SAOUHSC_00879, Probable cytosol aminopeptidase, Staphylococcus aureus

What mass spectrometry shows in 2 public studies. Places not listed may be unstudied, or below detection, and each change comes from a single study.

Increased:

  A549 cell infection environment vs TSB medium — ciprofloxacin-resistant Staphylococcus aureus (strain NCTC 8325 background) — 1.9-fold (n=3)
  3.13 µM I16 vs DMSO, exponential phase — Staphylococcus aureus NCTC 8325 cultures in exponential growth phase — 1.7-fold (n=3)
  3.13 µM I16 vs DMSO, stationary phase — Staphylococcus aureus NCTC 8325 cultures in stationary growth phase — 1.6-fold (n=3)